Prpf8 Pre-mRNA-processing-splicing factor 8, Rattus norvegicus [G3V6H2]

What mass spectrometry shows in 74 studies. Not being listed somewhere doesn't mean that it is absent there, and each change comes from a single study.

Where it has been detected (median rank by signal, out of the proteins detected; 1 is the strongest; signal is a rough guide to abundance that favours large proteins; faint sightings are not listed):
  R28 cells  no. 36 of 4200 (1 study)
  neurointermediate lobe of pituitary  no. 110 of 7400 (2 studies, 78 to 140)
  heart primordium  no. 200 of 7200 (1 study)
  thymus  no. 140 of 3800 (1 study)
  biotube graft  no. 110 of 1600 (1 study)
  astrocytes  no. 210 of 3700 (1 study)
  primitive heart tube  no. 320 of 7100 (1 study)
  cardiomyocyte-neuron co-culture  no. 190 of 2500 (1 study)
  oligodendrocyte precursor cells  no. 250 of 3400 (1 study)
  RCS cells  no. 260 of 3400 (1 study)
  INS-1 cells  no. 360 of 5000 (1 study)
  ovary  no. 250 of 2400 (1 study)
  INS-1E cells  no. 660 of 6300 (2 studies, 270 to 1000)
  prostate  no. 580 of 3900 (1 study)
  spermatocytes  no. 750 of 4300 (1 study)
  spermatids  no. 760 of 4200 (1 study)
  Sertoli cells  no. 800 of 4400 (1 study)
  NR8383 cells  no. 980 of 6000 (1 study)
  cortical neurons  no. 780 of 3300 (2 studies, 340 to 1200)
  kidney  no. 1200 of 7300 (3 studies, 1200 to 1900)
  cerebellum molecular layer  no. 1000 of 5100 (1 study)
  lung  no. 1300 of 7600 (2 studies, 1100 to 1500)
  cultured neuronal cells  no. 1200 of 6300 (1 study)
  left atrium  no. 1200 of 5600 (1 study)
  right atrium  no. 1300 of 5700 (1 study)
  heart left ventricle  no. 1000 of 3400 (3 studies, 810 to 2200)
  PC12 cells  no. 1100 of 3700 (2 studies, 510 to 1700)
  testis  no. 1200 of 4400 (2 studies, 1100 to 1300)
  atrial cardiomyocytes  no. 1200 of 4400 (1 study)
  liver  no. 1200 of 3600 (8 studies, middle half 830 to 1500)
  bone marrow mesenchymal stromal cells  no. 1700 of 7300 (1 study)
  cerebellar white matter  no. 1400 of 4900 (1 study)
  left ventricle  no. 1600 of 5400 (1 study)
  medial amygdala  no. 1400 of 4500 (1 study)
  glomerulus  no. 1700 of 6200 (1 study)
  right ventricle  no. 1600 of 5300 (1 study)
  nucleus accumbens  no. 1800 of 5900 (2 studies)
  medial prefrontal cortex  no. 1600 of 4500 (1 study)
  hippocampus  no. 1700 of 4600 (8 studies, middle half 810 to 2300)
  cardiomyocytes  no. 1700 of 4000 (3 studies, 450 to 2700)
  brain  no. 1700 of 3900 (3 studies, 1200 to 2000)
  frontal cortex  no. 2100 of 5800 (2 studies, 1100 to 3100)
  colon  no. 1200 of 1800 (1 study)
  kidney tubules  no. 2200 of 5900 (1 study)
  submandibular gland  no. 2000 of 4700 (1 study)
  spinal cord  no. 2400 of 6700 (2 studies, 1500 to 3300)
  neocortex  no. 1900 of 3300 (1 study)
  cerebral cortex  no. 2100 of 3900 (1 study)
  heart  no. 2400 of 4500 (6 studies, 570 to 2700)
  skeletal muscle  no. 2200 of 3400 (1 study)
  trigeminal ganglion  no. 2700 of 4800 (1 study)

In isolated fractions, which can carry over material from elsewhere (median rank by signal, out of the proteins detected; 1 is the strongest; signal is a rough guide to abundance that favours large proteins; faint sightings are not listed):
  INS-1E cells, nucleus  no. 290 of 9300 (1 study)
  L6 myoblasts, membranes  no. 250 of 6200 (1 study)
  liver, microsomes  no. 580 of 5400 (1 study)
  cardiomyocytes, membranes and myofilaments  no. 390 of 1500 (1 study)
  cultured neuronal cells, culture medium  no. 560 of 2900 (1 study)
  INS-1E cells, membranes  no. 1200 of 9300 (1 study)
  INS-1E cells, cytoplasm  no. 1200 of 6800 (1 study)

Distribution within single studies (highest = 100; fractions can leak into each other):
  testis 100, lung 63, kidney 50, skeletal muscle 34
  fractions of INS-1E cells: nucleus 100, whole 14, cytoplasm 13, membranes 11

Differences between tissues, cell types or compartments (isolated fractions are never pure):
  cardiac fibroblasts vs cardiomyocytes [Rattus norvegicus]: 2x lower (n=3)
  defect callus with scaffold vs contralateral bone, diabetic rats, 21 days [femoral bone tissue of rats]: 2x lower (n=4)
  membrane fraction vs total lysate [Rattus norvegicus INS-1E cells]: 1.6x lower (n=3)
  nucleus vs total lysate [Rattus norvegicus INS-1E cells]: 6.6x higher (n=3)
  testis vs kidney [Rattus norvegicus]: 2x higher (n=4)